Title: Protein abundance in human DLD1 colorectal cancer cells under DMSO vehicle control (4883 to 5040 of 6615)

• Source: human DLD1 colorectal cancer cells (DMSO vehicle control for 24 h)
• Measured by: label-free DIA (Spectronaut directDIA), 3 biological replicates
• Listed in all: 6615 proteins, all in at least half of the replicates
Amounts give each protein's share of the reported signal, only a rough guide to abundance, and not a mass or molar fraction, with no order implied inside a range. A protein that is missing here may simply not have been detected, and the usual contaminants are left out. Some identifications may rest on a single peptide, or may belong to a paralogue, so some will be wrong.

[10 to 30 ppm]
Symbol	Description
ABHD17B	Alpha/beta hydrolase domain-containing protein 17B
ADGRG4	Adhesion G-protein coupled receptor G4
AFF4	AF4/FMR2 family member 4
AFTPH	Aftiphilin
AHCYL2	Adenosylhomocysteinase 3
AIG1	Androgen-induced gene 1 protein
ALG12	Dol-P-Man:Man(7)GlcNAc(2)-PP-Dol alpha-1,6-mannosyltransferase
APAF1	Apoptotic protease-activating factor 1
APPL2	DCC-interacting protein 13-beta
ARFGAP1	ADP-ribosylation factor GTPase-activating protein 1
ARID1B	AT-rich interactive domain-containing protein 1B
ARL8A	ADP-ribosylation factor-like protein 8A
ASB6	Ankyrin repeat and SOCS box protein 6
B3GNT2	N-acetyllactosaminide beta-1,3-N-acetylglucosaminyltransferase 2
BCS1L	Mitochondrial chaperone BCS1
BLOC1S6	Biogenesis of lysosome-related organelles complex 1 subunit 6
BOLA3	BolA-like protein 3
C4A	Complement C4-A
CADM1	Cell adhesion molecule 1
CASTOR2	Cytosolic arginine sensor for mTORC1 subunit 2
CBR4	3-oxoacyl-[acyl-carrier-protein] reductase
CCDC117	Coiled-coil domain-containing protein 117
CCDC186	Coiled-coil domain-containing protein 186
CCDC57	Coiled-coil domain-containing protein 57
CCNA2	Cyclin-A2
CDCA8	Borealin
CERS6	Ceramide synthase 6
CHCHD1	Small ribosomal subunit protein mS37
CIAO2B	Cytosolic iron-sulfur assembly component 2B
CLDN7	Claudin-7
COX7A2L	Cytochrome c oxidase subunit 7A2-like, mitochondrial
DGAT1	Diacylglycerol O-acyltransferase 1
DHRS7B	Dehydrogenase/reductase SDR family member 7B
DNTTIP1	Deoxynucleotidyltransferase terminal-interacting protein 1
DSCC1	Sister chromatid cohesion protein DCC1
DTWD1	tRNA-uridine aminocarboxypropyltransferase 1
DYNLT3	Dynein light chain Tctex-type 3
EI24	Etoposide-induced protein 2.4 homolog
ERBB3	Receptor tyrosine-protein kinase erbB-3
FAHD2B	Oxaloacetate tautomerase FAHD2B, mitochondrial
FAM114A1	Protein NOXP20
FAM83G	Protein FAM83G
FBXL15	F-box/LRR-repeat protein 15
FBXL6	F-box/LRR-repeat protein 6
FBXO4	F-box only protein 4
FGD3	FYVE, RhoGEF and PH domain-containing protein 3
GALC	Galactocerebrosidase
GAS6	Growth arrest-specific protein 6
GID8	Glucose-induced degradation protein 8 homolog
GLUL	Glutamine synthetase
GMEB1	Glucocorticoid modulatory element-binding protein 1
GOLGA7	Golgin subfamily A member 7
GPATCH8	G patch domain-containing protein 8
GSDMA	Gasdermin-A
GSTM4	Glutathione S-transferase Mu 4
GTPBP6	Putative GTP-binding protein 6
HDAC3	Histone deacetylase 3
HOXB6	Homeobox protein Hox-B6
INO80C	INO80 complex subunit C
INPP5B	Type II inositol 1,4,5-trisphosphate 5-phosphatase
ITFG1	T-cell immunomodulatory protein
KBTBD4	Kelch repeat and BTB domain-containing protein 4
KCMF1	E3 ubiquitin-protein ligase KCMF1
MAGI3	Membrane-associated guanylate kinase, WW and PDZ domain-containing protein 3
MED17	Mediator of RNA polymerase II transcription subunit 17
MED22	Mediator of RNA polymerase II transcription subunit 22
MED25	Mediator of RNA polymerase II transcription subunit 25
METTL5	rRNA N(6)-adenosine-methyltransferase METTL5
MICALL1	MICAL-like protein 1
MINK1	Misshapen-like kinase 1
MLKL	Mixed lineage kinase domain-like protein
MMAB	Corrinoid adenosyltransferase MMAB
MMACHC	Cyanocobalamin reductase / alkylcobalamin dealkylase
MNAT1	CDK-activating kinase assembly factor MAT1
MRPL30	Large ribosomal subunit protein uL30m
MRPS14	Small ribosomal subunit protein uS14m
MYO19	Unconventional myosin-XIX
MYORG	Myogenesis-regulating glycosidase
NCAPH2	Condensin-2 complex subunit H2
NCOR2	Nuclear receptor corepressor 2
NCR3LG1	Natural cytotoxicity triggering receptor 3 ligand 1
NDRG1	Protein NDRG1
NEPRO	Nucleolus and neural progenitor protein
NFRKB	Nuclear factor related to kappa-B-binding protein
NFU1	NFU1 iron-sulfur cluster scaffold homolog, mitochondrial
NPRL3	GATOR1 complex protein NPRL3
NT5DC3	5'-nucleotidase domain-containing protein 3
NTAQ1	Protein N-terminal glutamine amidohydrolase
NUCB1	Nucleobindin-1
NUDT12	NAD-capped RNA hydrolase NUDT12
NUMBL	Numb-like protein
ORC1	Origin recognition complex subunit 1
PACS1	Phosphofurin acidic cluster sorting protein 1
PAPOLG	Poly(A) polymerase gamma
PASK	PAS domain-containing serine/threonine-protein kinase
PAXIP1	PAX-interacting protein 1
PEX6	Peroxisomal ATPase PEX6
PFDN5	Prefoldin subunit 5
PIAS2	E3 SUMO-protein ligase PIAS2
PIP4K2A	Phosphatidylinositol 5-phosphate 4-kinase type-2 alpha
PJA2	E3 ubiquitin-protein ligase Praja-2
POLR2D	DNA-directed RNA polymerase II subunit RPB4
POLR2L	DNA-directed RNA polymerases I, II, and III subunit RPABC5
POLR3G	DNA-directed RNA polymerase III subunit RPC7
POP7	Ribonuclease P protein subunit p20
PPP4R3B	Serine/threonine-protein phosphatase 4 regulatory subunit 3B
PRKAB1	5'-AMP-activated protein kinase subunit beta-1
PTPMT1	Phosphatidylglycerophosphatase and protein-tyrosine phosphatase 1
RAD18	E3 ubiquitin-protein ligase RAD18
RBCK1	RanBP-type and C3HC4-type zinc finger-containing protein 1
RIOK3	Serine/threonine-protein kinase RIO3
RNF10	E3 ubiquitin-protein ligase RNF10
RPTOR	Regulatory-associated protein of mTOR
RRAGC	Ras-related GTP-binding protein C
SDR39U1	Epimerase family protein SDR39U1
SEC11C	Signal peptidase complex catalytic subunit SEC11C
SF3B4	Splicing factor 3B subunit 4
SIPA1	Signal-induced proliferation-associated protein 1
SIRT1	NAD-dependent protein deacetylase sirtuin-1
SLC12A6	Solute carrier family 12 member 6
SLC38A2	Sodium-coupled neutral amino acid symporter 2
SLMAP	Sarcolemmal membrane-associated protein
SNAPIN	SNARE-associated protein Snapin
SPDL1	Protein Spindly
SPICE1	Spindle and centriole-associated protein 1
SPPL2A	Signal peptide peptidase-like 2A
SSX2IP	Afadin- and alpha-actinin-binding protein
STARD7	StAR-related lipid transfer protein 7, mitochondrial
STX5	Syntaxin-5
SUDS3	Sin3 histone deacetylase corepressor complex component SDS3
SUPT7L	STAGA complex 65 subunit gamma
TANC1	Protein TANC1
TARBP1	tRNA (guanosine(18)-2'-O)-methyltransferase TARBP1
TDRD3	Tudor domain-containing protein 3
TINAGL1	Tubulointerstitial nephritis antigen-like
TMBIM6	Bax inhibitor 1
TMEM165	Putative divalent cation/proton antiporter TMEM165
TMEM192	Transmembrane protein 192
TMEM201	Transmembrane protein 201
TOPBP1	DNA topoisomerase 2-binding protein 1
TRAF6	TNF receptor-associated factor 6
TRIM4	E3 ubiquitin-protein ligase TRIM4
TRIP6	Thyroid receptor-interacting protein 6
TXNDC15	Thioredoxin domain-containing protein 15
TYW5	tRNA wybutosine-synthesizing protein 5
UBE2C	Ubiquitin-conjugating enzyme E2 C
UBQLN1	Ubiquilin-1
UBR3	E3 ubiquitin-protein ligase UBR3
UBXN8	UBX domain-containing protein 8
USP38	Ubiquitin carboxyl-terminal hydrolase 38
UVRAG	UV radiation resistance-associated gene protein
VEZF1	Vascular endothelial zinc finger 1
WBP2	WW domain-binding protein 2
YEATS2	YEATS domain-containing protein 2
YTHDF1	YTH domain-containing family protein 1
ZMYM3	Zinc finger MYM-type protein 3
ZNF574	Zinc finger protein 574
ZNHIT6	Box C/D snoRNA protein 1